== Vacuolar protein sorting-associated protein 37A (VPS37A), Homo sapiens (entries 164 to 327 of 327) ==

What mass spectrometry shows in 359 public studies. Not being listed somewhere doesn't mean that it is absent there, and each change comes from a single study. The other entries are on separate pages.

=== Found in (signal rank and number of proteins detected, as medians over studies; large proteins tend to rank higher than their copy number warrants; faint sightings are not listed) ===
pancreatic islets | no. 4000 of 6900 (1 study)
EA.hy926 cells | no. 4300 of 7900 (2 studies, 4200 to 4400)
LM2 cells | no. 4200 of 7400 (1 study)
MD55A3 cells | no. 4300 of 7700 (1 study)
BT-20 cells | no. 4400 of 8100 (1 study)
temporal cortex | no. 3600 of 5300 (1 study)
urothelial cells | no. 4200 of 7500 (1 study)
colon organoids | no. 4200 of 7500 (1 study)
monocyte-derived macrophages | no. 3700 of 5800 (4 studies, 3300 to 4500)
K562 cells | no. 4200 of 7300 (10 studies, middle half 3600 to 4600)
WM239A cells | no. 4100 of 7100 (1 study)
HMC3 cells | no. 4400 of 8100 (2 studies, 3300 to 5500)
iPSC-derived midbrain dopaminergic neurons | no. 4100 of 6800 (2 studies, 3900 to 4300)
A-498 cells | no. 4200 of 7400 (1 study)
HCT116 cells | no. 4000 of 6500 (14 studies, middle half 3700 to 4500)
synovial fibroblasts | no. 3800 of 6000 (1 study)
MCF10A cells | no. 4300 of 7400 (3 studies, 3900 to 4900)
HEK293T cells | no. 4500 of 8300 (6 studies, 3400 to 5500)
HEK293 cells | no. 4700 of 8900 (4 studies, 4500 to 5000)
retinal pigment epithelium | no. 4200 of 7100 (1 study)
A549-hACE2 cells (Homo sapiens with Severe acute respiratory syndrome coronavirus 2) | no. 4100 of 6700 (1 study)
liver | no. 4200 of 7000 (3 studies, 3900 to 4300)
Huh7 cells | no. 4500 of 8200 (5 studies, 4100 to 5100)
GSC456 glioblastoma stem cells | no. 4200 of 7000 (1 study)
colon goblet cells | no. 4100 of 6800 (1 study)
lentoid bodies | no. 4700 of 8700 (1 study)
colon cancer cells | no. 3900 of 6100 (1 study)
Ramos cells | no. 4100 of 6600 (1 study)
SKM-1 cells | no. 3900 of 6000 (1 study)
A549-hACE2 cells | no. 4200 of 6700 (1 study)
Huh7 cells (Homo sapiens with MERS coronavirus) | no. 4200 of 6900 (1 study)
iPSC-derived astrocytes (Homo sapiens with JC polyomavirus) | no. 4400 of 7600 (1 study)
MDA-MB-231 cells | no. 4300 of 7000 (8 studies, middle half 3500 to 4900)
iPSC-derived microglia | no. 4100 of 6500 (1 study)
adrenal gland | no. 4300 of 6900 (2 studies, 4100 to 4400)
KBM-7 cells | no. 4500 of 7500 (1 study)
Ewing sarcoma xenograft tumors (Homo sapiens with Mus musculus) | no. 3800 of 5600 (1 study)
RCC4 cells | no. 4100 of 6300 (1 study)
SNU-423 cells | no. 4200 of 6600 (1 study)
iPSC-derived macrophages | no. 4400 of 7200 (2 studies, 2600 to 6100)
bone marrow mesenchymal stem cells | no. 4300 of 7100 (1 study)
ARPE-19 cells | no. 4700 of 8300 (1 study)
pancreas | no. 4100 of 6400 (1 study)
SK-MEL-147 cells | no. 4600 of 8000 (1 study)
T-ALL cells | no. 4500 of 7500 (1 study)
A549 cells (Homo sapiens with Human adenovirus C serotype 5) | no. 3900 of 5600 (1 study)
cerebral organoids | no. 4600 of 7700 (2 studies, 4200 to 4900)
LPS141 cells | no. 4700 of 8200 (1 study)
embryonic stem cells | no. 4700 of 8100 (4 studies, 3700 to 5400)
EOL-1 cells | no. 4000 of 5900 (1 study)
Mast97 cells | no. 4900 of 8700 (1 study)
HUVEC-CS cells | no. 4100 of 5900 (1 study)
Hep3B2.1-7 cells | no. 4300 of 6600 (1 study)
embryoid bodies | no. 5200 of 9500 (1 study)
Jurkat cells | no. 4600 of 7600 (6 studies, 3200 to 4800)
liver sinusoidal endothelial cells | no. 4400 of 6800 (1 study)
ME-1 cells | no. 4000 of 5800 (1 study)
KCNR cells | no. 4900 of 8700 (1 study)
NALM-6 cells | no. 4800 of 8100 (1 study)
induced pluripotent stem cells | no. 4700 of 8000 (6 studies, 3600 to 5000)
SH-SY5Y cells | no. 5100 of 9000 (6 studies, 4300 to 6500)
BT-549 cells | no. 4600 of 7500 (1 study)
colorectal tumor | no. 4800 of 8000 (2 studies, 3900 to 5700)
MCF-7 cells | no. 4800 of 8000 (7 studies, 2200 to 5100)
SK-MEL-2 cells | no. 4800 of 8000 (1 study)
liver spheroids | no. 4100 of 5900 (1 study)
MM.1S cells | no. 4500 of 7000 (3 studies, 3900 to 4900)
ovarian tumor | no. 4800 of 7700 (2 studies, 4300 to 5200)
NCI-H1975 cells | no. 4900 of 7900 (1 study)
pancreatic neuroendocrine neoplasm | no. 4600 of 7000 (1 study)
transplanted colon organoids | no. 4500 of 6700 (1 study)
VL-17A cells | no. 4300 of 6100 (1 study)
HepG2 cells | no. 5000 of 8400 (4 studies, 4500 to 5300)
PANC-1 cells | no. 5100 of 8500 (2 studies, 4300 to 5900)
TEX cells | no. 4500 of 6800 (1 study)
cervical squamous cell carcinoma cells | no. 4400 of 6300 (1 study)
intestinal organoid monolayers (Homo sapiens with microbial community) | no. 4400 of 6300 (1 study)
giant cell tumor of bone cells | no. 4700 of 7000 (1 study)
pericytes | no. 4500 of 6500 (1 study)
Ewing sarcoma cells | no. 4800 of 7300 (1 study)
MAST109 cells | no. 5200 of 8700 (1 study)
osteoblasts | no. 4700 of 7100 (1 study)
osteosarcoma cells | no. 4700 of 7100 (1 study)
HaCaT cells (Homo sapiens with Human alphaherpesvirus 1) | no. 4500 of 6600 (1 study)
HAP1 cells | no. 4700 of 7000 (5 studies, 4200 to 5800)
MEG-01 cells | no. 4800 of 7300 (2 studies)
A375 cells | no. 5200 of 8600 (2 studies, 5100 to 5400)
A431 cells | no. 5000 of 7900 (1 study)
HMy2.C1R cells | no. 5000 of 7700 (1 study)
TT cells | no. 5100 of 8100 (1 study)
LS1034 cells | no. 5100 of 7900 (1 study)
umbilical vein endothelial cells | no. 4700 of 6700 (1 study)
PC-3 cells | no. 5000 of 7500 (3 studies, 3500 to 6300)
HT-1080 cells | no. 5300 of 8200 (1 study)
articular chondrocytes | no. 5000 of 7200 (1 study)
NCI-H2030 cells | no. 5400 of 7900 (1 study)
D283 Med cells | no. 6100 of 9600 (1 study)
SNU-C5 cells (Homo sapiens with Escherichia coli) | no. 6100 of 9100 (1 study)
NCI-H660 cells | no. 6300 of 9500 (1 study)
T-REx-293 cells | no. 6200 of 8900 (1 study)

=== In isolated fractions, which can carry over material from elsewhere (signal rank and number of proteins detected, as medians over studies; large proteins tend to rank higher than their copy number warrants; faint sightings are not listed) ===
fibroblasts, cytosol (Homo sapiens with Murine respirovirus) | no. 1500 of 5900 (1 study)
fibroblasts, cytosol | no. 1500 of 6100 (1 study)

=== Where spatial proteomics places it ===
cytosol (UniProt gives late endosome membrane and nucleus) | U2OS cells, NCI-H727 cells, HEK293 cells, SGBS adipocytes, SGBS preadipocytes, iNeurons, A549 cells

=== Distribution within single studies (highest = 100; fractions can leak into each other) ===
haematopoietic and lymphoid cancer cell lines 100, kidney cancer cell lines 77, prostate cancer cell lines 69, autonomic ganglia cancer cell lines 66, down to upper aerodigestive tract cancer cell lines 43
BT-549 cells 100, MCF7 cells 84, HCC1187 cells 78, LCC2 cells 69, down to HCC70 cells 42
BT-549 cells 100, HCC1937 cells 86, HCC2157 cells 70, MDA-MB-231 cells 68, down to HCC1599 cells 49
foreskin fibroblasts 100, embryonic stem cells 61, embryoid bodies 53
COR-L24 cells 100, TT cells 46, SU.86.86 cells 27, KYSE-270 cells 23
SK-N-AS cells 100, CAL-33 cells 82, Jurkat cells 65, HEK293T cells 41
SK-OV-3 cells 100, NIH:OVCAR-3 cells 84, A2780 cells 66, JHOC-5 cells 62, down to KURAMOCHI cells 26

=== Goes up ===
human 22Rv1 prostate cancer cells | PeS-9 (4 µM, 48 h) vs DMSO vehicle | 1.5x (n=3)
extracellular vesicles isolated from human amniotic fluid | term vs second trimester gestation | 2x (n=6)
human C3A hepatocellular carcinoma cells | 3D culture vs 2D culture | 1.9x (n=3)
cultured human cells | covalent PIN1 inhibitor CL41 vs DMSO | 1.3x (n=2)
cultured human cells | FBL knockdown vs scrambled control, 48 h | 1.5x (n=3)
human HT-1080 fibrosarcoma cells | elesclomol with CuCl2 vs vehicle (DMSO) | 1.3x (n=3)
induced hepatocytes differentiated from human iPSCs in culture vs human induced pluripotent stem cells | induced hepatocytes vs iPSCs, both control | 1.8x (n=5)
human induced pluripotent stem cells differentiated into keratinocytes in culture | day 17 of differentiation vs day 0 | 1.6x (n=5)
human jejunal enteroids derived from adult stem cells | apical-out suspension culture vs Matrigel culture, both in differentiation medium for 6 days | 2.7x (n=4)
human MCF-7 breast cancer cells | FGF2 (24 h) vs control | 1.7x (n=3)
hSYN1::dTomato-positive cells FACS-sorted from telencephalic organoids grown from human H9 dual reporter stem cells | day 120 vs day 40 in hSYN1::dTomato+ neurons | 1.4x (n=3)
human induced pluripotent stem cell-derived retinal pigment epithelium monolayers | 48 h after enzymatic dissociation vs undissociated monolayer | 1.3x (n=3)
human THP-1 cells | Semliki Forest virus infection vs mock | 3.4x (n=4)

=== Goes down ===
colorectal carcinoma tissue vs colorectal adenoma tissue | colorectal cancer vs adenoma | 1.6x (n=30)
10-week cortical organoids differentiated from human induced pluripotent stem cells vs human induced pluripotent stem cells (UCLiOO017-A-1 line) | cortical organoids (BrainPhys medium) vs undifferentiated iPSCs | 1.9x (n=3)
human neocortex-derived neuroepithelial stem cell cultures | 60 days of differentiation vs undifferentiated stem cells | 4.9x (n=3)
human neocortex-derived neuroepithelial stem cell cultures | 120 days of differentiation vs undifferentiated stem cells | 2.3x (n=2)
human induced pluripotent stem cells 201B7 vs human dermal fibroblasts HDF1388 in culture | iPSC 201B7 vs parental dermal fibroblasts | 1.9x (n=3)
human KOLF2.1J iPSCs differentiated into neurons in culture | day 7 of neuronal differentiation vs undifferentiated iPSCs | 1.5x (n=5)
human KOLF2.1J iPSCs differentiated into neurons in culture | day 28 of neuronal differentiation vs undifferentiated iPSCs | 1.8x (n=5)
human Ff-I01 iPSCs differentiated into hepatocyte-like cells in 2D culture | day 11 of differentiation vs day 0 iPSCs | 1.4x (n=3)
human Ff-I01 iPSCs differentiated into hepatocyte-like cells in 2D culture | day 17 of differentiation vs day 0 iPSCs | 2.3x (n=2)
extracellular vesicles secreted by human MOLM-14 acute myeloid leukemia cells | 100 nM crenolanib vs DMSO control | 1.6x (n=3)
human NB1 neuroblastoma cells | ALKAL2 with lorlatinib vs ALKAL2 alone, 24 h | 1.3x (n=2)
human PaTu-8988T pancreatic cancer cells | 5 uM brequinar (24 h) vs DMSO | 1.3x (n=3)

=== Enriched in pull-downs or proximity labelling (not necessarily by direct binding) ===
streptavidin pull-downs of biotinylated proteins from human Flp-In T-REx 293 cells expressing FLAG-TurboID constructs | FLAG-TurboID-UPF1 vs FLAG-TurboID alone, in SMG7 knockout cells with SMG5 knockdown | quantified only in UPF1 KO+SMG5 KD (n=3)
anti-HA pull-downs from human foreskin fibroblasts infected with Toxoplasma gondii | GRA35-HA pull-down vs untagged control pull-down | 28x (n=4)
BirA*-FLAG bait BioID streptavidin pull-downs from human Flp-In T-REx 293 cells | Kir2.1 Δ314-315 mutant BioID vs transmembrane control BioID | quantified only in Kir2.1 mutant (n=3)
streptavidin pull-downs of biotinylated proteins from human Flp-In T-REx HEK293 cells | TurboID-SCAPER pull-down vs untagged cells, both with combretastatin A4 | 2.2x (n=2)
streptavidin pull-downs of biotinylated proteins from human HEK293 DPP9 knockout Flp-In T-REx cells | HA-miniTurboID-DPP9 S730A pull-down vs cells without bait, both with thapsigargin | quantified only in mTB-DPP9 S730A bait (n=2)
streptavidin pull-downs of biotinylated proteins from human Flp-In T-REx 293 cells expressing TurboID fusions | TurboID-TMEM192 vs cytosolic TurboID-NES, both after starvation and replenishment | 4.3x (n=3)
streptavidin pull-downs of biotinylated proteins from human Jurkat T cells | Kv1.3-TurboID fusion pull-down vs non-TurboID control pull-down | quantified only in Kv1.3-TurboID (n=3)
anti-galectin-9 immunoprecipitates from human monocyte-derived dendritic cells vs anti-IgG isotype control immunoprecipitates from human monocyte-derived dendritic cells | galectin-9 IP vs isotype IgG IP | quantified only in Gal9 IP (n=3)
GFP-Trap pull-downs from human RPE1-hTERT cells expressing GFP-LEO1 | GFP-LEO1 pull-down vs blocked beads, untreated cells | 2.2x (n=4)
anti-GFP pull-downs from human U2OS cells | GFP-VPS4a pull-down vs GFP control pull-down | quantified only in VPS4a bait (n=3)
streptavidin pull-downs of biotinylated proteins from human U87-MG cells expressing doxycycline-induced MX2 constructs with TurboID | MX2-TurboID fusion vs TurboID released from MX2 (T2A control), no interferon | 2.4x (n=4)
streptavidin pull-downs of biotinylated proteins from human U87-MG cells expressing doxycycline-induced MX2 constructs with TurboID | MX2-TurboID fusion vs TurboID released from MX2 (T2A control), both infected with HSV-1 | 2.5x (n=4)

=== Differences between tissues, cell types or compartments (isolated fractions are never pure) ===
Homo sapiens A549 cells | late vs early endosomes, infected without amphotericin B | 1.7x higher (n=3)
Homo sapiens | cancer-associated fibroblasts vs cancer cell lines | 2.1x higher (n=3)
Homo sapiens CD4+ T cells | nucleus vs cytosol, resting cells | 3.4x lower (n=3)
Homo sapiens CD4+ T cells | membrane/organelle fraction vs cytosol, resting cells | 2.2x lower (n=3)
Homo sapiens | foreskin fibroblasts vs H9 embryonic stem cells | 1.6x higher (n=3)
Homo sapiens | foreskin fibroblasts vs HS980 embryonic stem cells | 1.7x higher (n=3)
Homo sapiens | hiPS cells vs HEK293 cells, both carrying inducible KRAB-dCas9 | 4.4x higher (n=3)
Homo sapiens | KURAMOCHI vs OVSAHO cells | 1.6x lower (n=6)
Homo sapiens | KURAMOCHI vs NIHOVCAR3 cells | 3.1x lower (n=6)
Homo sapiens | KURAMOCHI vs CAOV3 cells | 2x lower (n=6)
Homo sapiens | PC3 vs 22RV1 cells, both vehicle controls in full medium | 3.1x lower (n=2)

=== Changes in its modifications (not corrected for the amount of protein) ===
S12 phosphorylation (Q8NEZ2): human cardiac myocytes (HCM) in culture | 10% serum (10 min) vs untreated | 1.8x higher (n=4)
S18 phosphorylation (Q8NEZ2): human BL-2 Burkitt lymphoma cells | 30 min anti-IgM stimulation vs unstimulated, both with DMSO solvent | 1.6x lower (n=2)
S18 phosphorylation (Q8NEZ2): human cardiac myocytes (HCM) in culture | 10% serum (10 min) vs untreated | 1.7x higher (n=4)
S18 phosphorylation (Q8NEZ2): human OVCAR5 ovarian cancer cells | cisplatin for 24 h vs untreated, V5-CT45 cells | quantified only in CT45 cisplatin 24h (n=4)
S18 phosphorylation (Q8NEZ2): human SW-480 colorectal adenocarcinoma cells | LB-100 (4 µM, 12 h) vs untreated | quantified only in LB-100 (n=4)
S18 phosphorylation (Q8NEZ2): human U251 glioblastoma cells | 10 µM ALGERNON (72 h) vs untreated | 1.6x higher (n=4)